**Mus musculus Asic2 (Acid-sensing ion channel 2)**

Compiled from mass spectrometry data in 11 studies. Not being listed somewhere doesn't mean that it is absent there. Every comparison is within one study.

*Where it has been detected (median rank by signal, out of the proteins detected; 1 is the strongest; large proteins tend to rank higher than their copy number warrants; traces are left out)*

retina  #3800 of 7500 (2 studies, 3000 to 4500)
prefrontal cortex  #3600 of 5500 (2 studies, 3300 to 4000)
cortex  #4400 of 6700 (1 study)
primary neurons  #5200 of 9200 (1 study)
striatum  #5200 of 7800 (1 study)
cerebral cortex  #5500 of 8600 (1 study)
brain  #5700 of 8300 (2 studies, 4600 to 6900)

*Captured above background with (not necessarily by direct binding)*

light irradiation (100 mA) vs no light, in biotin-labeled proteins enriched from mouse cerebellum after in vivo photo-proximity labeling with GRID2 nanobody Nb381-DBF and labeling reagent 3 (Hyd-PEG4-dBt): quantified only in light 100 mA (n=2)
PSD95-TurboID in stratum oriens vs control TurboID, in biotinylated proteins captured from hippocampal CA1 of mice: 3.1x (n=4)
PSD95-TurboID in stratum radiatum vs control TurboID, in biotinylated proteins captured from hippocampal CA1 of mice: 3.5x (n=4)